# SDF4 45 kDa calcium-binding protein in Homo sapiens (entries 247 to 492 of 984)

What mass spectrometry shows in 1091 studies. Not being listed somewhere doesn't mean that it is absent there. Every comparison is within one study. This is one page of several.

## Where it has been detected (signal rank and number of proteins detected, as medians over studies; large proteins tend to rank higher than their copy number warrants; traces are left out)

- HEK293T cells (Homo sapiens with Severe acute respiratory syndrome coronavirus 2) — no. 1700 of 5200 (1 study)
- BT40 cells — no. 1600 of 4600 (1 study)
- Ishikawa cells — no. 1700 of 5400 (2 studies, 1600 to 1900)
- HCA2 fibroblasts — no. 1000 of 2000 (1 study)
- DKFZ-BT40 cells — no. 1800 of 5600 (1 study)
- Merkel cell carcinoma xenograft tumor (Homo sapiens with Mus musculus) — no. 2500 of 11000 (1 study)
- intestinal organoid monolayers (Homo sapiens with microbial community) — no. 1900 of 6300 (1 study)
- CFPAC-1 cells — no. 1100 of 2200 (2 studies, 880 to 1300)
- NCH82 cells — no. 1200 of 2600 (1 study)
- BE(2)-C cells — no. 1800 of 5400 (2 studies, 1400 to 2100)
- BxPC-3 cells — no. 1400 of 3300 (3 studies)
- HFFF-TERT fibroblasts (Homo sapiens with Human betaherpesvirus 5) — no. 2000 of 7000 (2 studies, 1300 to 2700)
- induced pluripotent stem cells — no. 2100 of 7700 (14 studies, middle half 1600 to 3800)
- endothelial colony forming cells — no. 2200 of 8300 (1 study)
- OPM-2 cells — no. 2200 of 8100 (1 study)
- HCT116 cells — no. 1700 of 5100 (34 studies, middle half 1300 to 2000)
- HT-29 cells — no. 2000 of 7100 (6 studies, 900 to 2700)
- 143B cells — no. 1600 of 4500 (1 study)
- LPS141 cells — no. 2000 of 6600 (1 study)
- prostate — no. 1700 of 4700 (2 studies, 1500 to 1800)
- NCI-H929 cells — no. 2200 of 8500 (1 study)
- LM2 cells — no. 2100 of 7400 (1 study)
- H441 cells — no. 2100 of 7600 (3 studies, 830 to 2300)
- HepaRG cells — no. 1100 of 2200 (3 studies, 980 to 1300)
- dermal microvascular endothelial cells — no. 2000 of 6700 (2 studies, 1100 to 2900)
- SK-HEP-1 cells — no. 1500 of 3600 (1 study)
- DLD-1 cells — no. 1600 of 4200 (8 studies, middle half 1400 to 2000)
- Huh7 cells (Homo sapiens with Zika virus) — no. 1000 of 1800 (1 study)
- Huh-7 Lunet cells — no. 1300 of 2700 (1 study)
- colon mucosa — no. 1400 of 3300 (3 studies, 1300 to 2000)
- U1 cells (Homo sapiens with Human immunodeficiency virus 1) — no. 2000 of 6400 (1 study)
- iPSC-derived cardioids — no. 1700 of 4600 (1 study)
- nasal secretions — no. 920 of 1400 (1 study)
- embryonic stem cells — no. 2100 of 7200 (5 studies, 1500 to 3300)
- lung endothelial cells — no. 2300 of 8500 (1 study)
- JJN-3 cells — no. 2300 of 8400 (1 study)
- OE19 cells — no. 1400 of 3200 (1 study)
- MDA-MB-436 cells — no. 1000 of 1600 (1 study)
- ovarian clear cell carcinoma cells — no. 2000 of 6100 (1 study)
- T47D cells — no. 1900 of 5600 (5 studies, 1500 to 3800)
- embryoid bodies — no. 2200 of 7200 (1 study)
- A549 cells (Homo sapiens with Severe acute respiratory syndrome coronavirus 2) — no. 1600 of 4100 (4 studies, 660 to 1900)
- TEX cells — no. 2100 of 6800 (1 study)
- SK-N-SH cells (Homo sapiens with Japanese encephalitis virus) — no. 1400 of 3200 (1 study)
- H1792 cells — no. 1400 of 2900 (1 study)
- brain endothelial cells — no. 2400 of 8500 (1 study)
- prostate cancer organoids — no. 2200 of 7100 (1 study)
- AC16 cells — no. 2100 of 6500 (2 studies, 1800 to 2300)
- HEK293 Flp-In cells — no. 2400 of 8400 (1 study)
- Flp-In 293 cells — no. 2300 of 7700 (1 study)
- HMy2.C1R cells — no. 2300 of 7700 (1 study)
- colorectal tumor — no. 2100 of 6600 (2 studies, 1600 to 2600)
- A549-ACE2 cells (Homo sapiens with Severe acute respiratory syndrome coronavirus 2) — no. 2000 of 5700 (3 studies, 1400 to 2100)
- iPSC-derived cardiac cells — no. 2100 of 6800 (1 study)
- H1944 cells — no. 1300 of 2700 (1 study)
- pancreatic β-like cell spheroids — no. 1300 of 2400 (1 study)
- cardiac fibroblasts — no. 1500 of 3200 (2 studies, 1300 to 1600)
- lung — no. 2100 of 6700 (2 studies, 1900 to 2300)
- RPE1 cells — no. 1600 of 3800 (4 studies, 1500 to 2400)
- HFFF2 cells (Homo sapiens with Human betaherpesvirus 5) — no. 2200 of 6800 (1 study)
- giant cell tumor of bone cells — no. 2200 of 7000 (1 study)
- SU-DIPGXIII cells — no. 1300 of 2600 (1 study)
- H1299 cells — no. 2300 of 7500 (2 studies, 1200 to 3400)
- endothelial cells — no. 1700 of 4300 (1 study)
- skin — no. 1700 of 4300 (2 studies, 1500 to 2000)
- iPSC-derived cardiomyocytes — no. 2100 of 6100 (6 studies, 1800 to 3200)
- IGROV1 cells — no. 1900 of 5200 (1 study)
- DKFZ-BT66 cells — no. 2000 of 5700 (1 study)
- adrenal medulla — no. 1300 of 2400 (1 study)
- iPSC-derived neural cells — no. 2400 of 8300 (1 study)
- NB4 cells — no. 1900 of 4900 (2 studies, 1800 to 1900)
- PeTa cells — no. 1600 of 3700 (1 study)
- SCaBER cells — no. 2000 of 5400 (1 study)
- intestinal epithelial cell monolayers — no. 2000 of 5500 (1 study)
- HEK293 cells — no. 2100 of 6100 (41 studies, middle half 1600 to 2500)
- SK-OV-3 cells — no. 1800 of 4400 (4 studies, 920 to 2200)
- pancreatic duct-like organoids — no. 2000 of 5200 (2 studies, 1000 to 2900)
- HL-60 cells — no. 2100 of 5800 (2 studies, 1600 to 2600)
- bone marrow plasma cells — no. 1900 of 4900 (2 studies, 1700 to 2100)
- NLF cells — no. 1600 of 3600 (1 study)
- OKF6/TERT1 cells — no. 1800 of 4100 (1 study)
- RPTEC/TERT1 cells — no. 1600 of 3300 (2 studies, 1500 to 1700)
- A549-ACE2 cells — no. 2100 of 5700 (3 studies, 1200 to 2300)
- THP-1 cells (Homo sapiens with Semliki Forest virus) — no. 1900 of 4900 (1 study)
- A431/CCKBR cells — no. 1600 of 3500 (1 study)
- U2OS cells — no. 2200 of 6400 (15 studies, middle half 1700 to 2600)
- MDA-MB-231 cells — no. 1900 of 4900 (25 studies, middle half 1400 to 2400)
- HEK293T cells — no. 2100 of 5800 (34 studies, middle half 1900 to 2800)
- A549-ACE2 cells (Homo sapiens with Severe acute respiratory syndrome-related coronavirus) — no. 2100 of 5700 (1 study)
- SW620 cells — no. 2300 of 6700 (4 studies, 1100 to 3000)
- astrocytes — no. 1900 of 4800 (2 studies, 1200 to 2700)
- PANC-1 cells — no. 2300 of 6600 (5 studies, 1400 to 3600)
- OCI-Ly1 cells — no. 2500 of 7900 (1 study)
- HepAD38 cells — no. 1900 of 4400 (1 study)
- SK-N-BE(2) cells (Homo sapiens with Human alphaherpesvirus 3) — no. 2100 of 5600 (1 study)
- synovial membrane — no. 2400 of 7000 (1 study)
- WM239A cells — no. 2400 of 7200 (1 study)
- A673 cells — no. 2300 of 6300 (1 study)
- iPSC-derived neuronal cells — no. 2500 of 7600 (1 study)
- ileum — no. 1700 of 3500 (1 study)
- HFFF-TERT fibroblasts (Homo sapiens with human cytomegalovirus) — no. 2200 of 5800 (1 study)
- KURAMOCHI cells — no. 2000 of 5100 (1 study)
- HT-1080 cells — no. 2300 of 6600 (4 studies, 2000 to 2800)
- internal thoracic artery endothelial cells — no. 1600 of 3000 (1 study)
- UT-7 cells — no. 2200 of 5900 (1 study)
- NCI-H1568 cells — no. 2400 of 7200 (1 study)
- hepatocyte spheroids — no. 1600 of 3200 (3 studies, 1500 to 2100)
- patient-derived glioblastoma cells — no. 1800 of 4100 (1 study)
- AGS cells — no. 2100 of 5300 (3 studies, 1900 to 2600)
- tumor pericytes — no. 2200 of 5600 (1 study)
- THP-1 cells — no. 2200 of 5900 (11 studies, middle half 1800 to 2600)
- DAOY cells — no. 2400 of 7000 (1 study)
- PLB-985 cells — no. 2200 of 5900 (1 study)
- pancreatic islets — no. 2000 of 4700 (3 studies, 1400 to 3000)
- prostate tumor orthograft (Homo sapiens with Mus musculus) — no. 1600 of 3000 (1 study)
- kidney organoids — no. 1800 of 3800 (2 studies, 1700 to 1900)
- T24 cells — no. 1900 of 4400 (4 studies, 460 to 4200)
- BT-474 cells — no. 2200 of 5600 (3 studies, 1600 to 2700)
- SH-SY5Y cells — no. 2600 of 7500 (13 studies, middle half 1800 to 3400)
- Panc 10.05 cells — no. 2200 of 5500 (1 study)
- HMEC-1 cells — no. 1700 of 3300 (1 study)
- WaGa cells (Homo sapiens with Merkel cell polyomavirus) — no. 1900 of 4200 (1 study)
- iPSC-derived microglia — no. 2400 of 6500 (1 study)
- cerebral organoids — no. 2300 of 6100 (5 studies, 1800 to 3100)
- jejunal enteroids — no. 2400 of 6700 (1 study)
- cultured adipocytes — no. 2300 of 6000 (1 study)
- MCF10A cells — no. 2500 of 7200 (5 studies, 1300 to 4000)
- UPMM2 cells — no. 1700 of 3000 (1 study)
- LS1034 cells — no. 2700 of 7900 (1 study)
- breast cell lines — no. 1500 of 2300 (1 study)
- K562 cells — no. 2400 of 6200 (19 studies, middle half 1600 to 2700)
- SK-N-SH cells (Homo sapiens with West Nile virus) — no. 1700 of 3200 (1 study)
- neuroepithelial stem cells — no. 1700 of 3200 (1 study)
- placenta barrier model — no. 2600 of 7000 (1 study)
- HCC1937 cells — no. 2000 of 4100 (1 study)
- intrahepatic cholangiocarcinoma cell lines — no. 1600 of 2700 (1 study)
- trophoblast stem cells — no. 2200 of 5200 (2 studies, 1600 to 2800)
- SeAx cells — no. 1800 of 3500 (1 study)
- HLE-B3 cells — no. 2100 of 4600 (1 study)
- iPSC-derived macrophages — no. 3000 of 9100 (1 study)
- EGI-1 cells — no. 2400 of 5800 (1 study)
- neural stem cells — no. 2800 of 8400 (2 studies, 2600 to 3100)
- RPMI-8226 cells — no. 2400 of 6200 (2 studies, 1900 to 3000)
- MFM223 and MDA-MB-231 cells — no. 2600 of 6900 (1 study)
- A549 cells (Homo sapiens with Influenza A virus) — no. 2900 of 8600 (3 studies, 1000 to 3100)
- skin organoid epidermis — no. 2600 of 7100 (1 study)
- neural progenitor cells — no. 2700 of 7300 (3 studies, 1700 to 3300)
- CuFi-5 cells — no. 1900 of 3700 (1 study)
- umbilical vein endothelial cells — no. 2300 of 5500 (4 studies, 1100 to 3000)
- A549 cells (Homo sapiens with Influenza B virus) — no. 2300 of 5300 (1 study)
- UM-UC-3 cells — no. 2300 of 5200 (1 study)
- PANC-1 and stellate cell co-culture — no. 1400 of 2000 (1 study)
- podocytes — no. 1600 of 2400 (1 study)
- SK-N-BE(2) cells — no. 2600 of 6600 (2 studies, 1800 to 3300)
- TIG-3 cells — no. 2600 of 6700 (1 study)
- NCI-H1975 cells — no. 2400 of 5500 (2 studies, 1600 to 3100)
- MM.1S cells — no. 2400 of 5600 (8 studies, middle half 2000 to 2900)
- NCI-H2030 cells — no. 2400 of 5600 (2 studies, 1900 to 2800)
- SK-MEL-239 cells — no. 2200 of 4700 (1 study)
- gingival fibroblasts (Homo sapiens with Human alphaherpesvirus 1) — no. 2300 of 5200 (1 study)
- T-REx-293 cells — no. 2700 of 7100 (2 studies, 2400 to 3000)
- pancreatic tumor epithelium — no. 1800 of 3200 (1 study)
- LS174T cells — no. 2200 of 4700 (2 studies, 940 to 3500)
- jejunal mucosa — no. 2600 of 6400 (1 study)
- HCCLM3 cells — no. 2500 of 5800 (1 study)
- iPSC-derived neurons — no. 2600 of 6800 (4 studies, 2000 to 3800)
- hepatocytes — no. 2100 of 4300 (6 studies, 1400 to 2800)
- MM6 cells — no. 2500 of 5900 (1 study)
- THP-1 macrophages — no. 2200 of 4800 (9 studies, middle half 1900 to 2400)
- KM12SM cells — no. 2700 of 6700 (1 study)
- HSMM-C3 cells — no. 2100 of 4100 (1 study)
- JHOC-5 cells — no. 2700 of 6900 (2 studies, 2600 to 2800)
- WI-38 cells — no. 1600 of 2500 (1 study)
- iPSC-derived astrocytes — no. 2700 of 6800 (4 studies, 560 to 2900)
- pancreatic stellate cells — no. 1700 of 2600 (2 studies, 630 to 2700)
- mammary epithelial and breast cancer cell lines — no. 2200 of 4300 (1 study)
- colon cancer cells — no. 2600 of 6100 (1 study)
- breast — no. 2200 of 4200 (2 studies, 1800 to 2600)
- KG-1a cells — no. 2600 of 6000 (1 study)
- transplanted colon organoids — no. 2300 of 4700 (1 study)
- kidney tubulointerstitium — no. 2800 of 6800 (1 study)
- EA.hy926 cells — no. 3000 of 7900 (2 studies)
- craniopharyngioma — no. 2400 of 5300 (1 study)
- Expi293F cells — no. 2000 of 3400 (1 study)
- EOL-1 cells — no. 2600 of 5900 (1 study)
- MV4-11 cells — no. 2600 of 6000 (5 studies, 1100 to 4800)
- A1847 cells — no. 2200 of 4400 (1 study)
- olfactory neuroepithelial cells — no. 1800 of 2900 (1 study)
- NBL-S cells — no. 2100 of 3900 (1 study)
- WPMY-1 cells — no. 1900 of 3100 (1 study)
- lymphoma cell lines — no. 3300 of 9100 (1 study)
- PNT1A cells — no. 2500 of 5300 (1 study)
- SD-1 cells — no. 2600 of 5700 (1 study)
- fibroblasts (Homo sapiens with human cytomegalovirus) — no. 2800 of 6600 (1 study)
- T-ALL cells — no. 3000 of 7500 (1 study)
- CHME3 cells — no. 2100 of 3800 (1 study)
- DU145 cells — no. 2700 of 6200 (2 studies, 2300 to 3100)
- JSQ-3 cells — no. 2000 of 3300 (1 study)
- Mono-Mac-6 cells — no. 2700 of 6000 (1 study)
- diffuse intrinsic pontine glioma cells — no. 1800 of 2600 (1 study)
- Ramos cells — no. 2600 of 5500 (4 studies, 2200 to 3100)
- MDA-MB-231-LM2 cells — no. 2600 of 5600 (1 study)
- pancreatic tumor — no. 3000 of 7600 (1 study)
- paraganglioma — no. 2100 of 3500 (1 study)
- NT2-D1 cells — no. 2400 of 4800 (1 study)
- cardiac organoids — no. 2500 of 5100 (2 studies, 2400 to 2600)
- microglia — no. 3000 of 7200 (1 study)
- stem cell-derived cerebral organoids — no. 2600 of 5600 (1 study)
- PL-21 cells — no. 2700 of 5700 (1 study)
- MelJuSo cells — no. 2900 of 6700 (1 study)
- Kasumi-1 cells — no. 2500 of 5200 (2 studies, 2200 to 2900)
- iPS cells — no. 2300 of 4300 (3 studies, 2200 to 3100)
- esophagus — no. 2700 of 5900 (2 studies, 2500 to 3000)
- SW480 cells — no. 2900 of 6700 (8 studies, middle half 1900 to 3200)
- HSC-6 cells — no. 2000 of 3200 (1 study)
- thyroid gland — no. 2300 of 4100 (2 studies, 2200 to 2400)
- stem cell-derived cardiomyocyte aggregates — no. 2300 of 4000 (1 study)
- CD4+ T cells — no. 3200 of 7700 (1 study)
- liver — no. 2600 of 5000 (12 studies, middle half 2100 to 2800)
- LUHMES cells — no. 2500 of 4700 (2 studies, 2100 to 2800)
- KMS-34 cells — no. 2500 of 4700 (1 study)
- SET-2 cells — no. 2800 of 5900 (1 study)
- aortic valve — no. 2200 of 3800 (1 study)
- HD-MB03 cells — no. 2400 of 4300 (2 studies, 2100 to 2700)
- rectal cancer — no. 2300 of 4000 (1 study)
- THP-1 cells (Homo sapiens with Mycobacterium marinum) — no. 2000 of 3100 (1 study)
- pancreas — no. 2900 of 6300 (2 studies, 2200 to 3600)
- cardiac microtissue — no. 2100 of 3300 (1 study)
- monocyte-derived macrophages — no. 2800 of 5800 (5 studies, 1400 to 3500)
- endometrium — no. 2300 of 4000 (1 study)
- SW1463 cells — no. 3400 of 8600 (1 study)
- MEG-01 cells — no. 3100 of 7300 (2 studies, 3000 to 3300)
- neuroblastoma cells — no. 2300 of 3800 (1 study)
- 1321N1 cells — no. 3800 of 11000 (1 study)
- OVCAR-8 cells — no. 2900 of 6300 (2 studies, 2200 to 3600)
- kidney — no. 2100 of 3100 (4 studies, 980 to 2900)
- SQ20B cells — no. 2100 of 3200 (1 study)
- SK-MEL-2 cells — no. 3300 of 8000 (1 study)
- OVSAHO cells — no. 2600 of 5000 (1 study)
- adrenal gland — no. 3100 of 6900 (2 studies, 2800 to 3400)
- H460 cells — no. 2600 of 4800 (2 studies, 930 to 4200)
- ECRF24 cells — no. 2200 of 3300 (1 study)
- cortical organoids — no. 2600 of 4900 (2 studies)
- iPSC-derived podocytes — no. 2200 of 3400 (1 study)
- exocrine pancreas — no. 2900 of 5800 (2 studies, 2400 to 3300)
- LGG275 astrocytoma cells — no. 2800 of 5300 (1 study)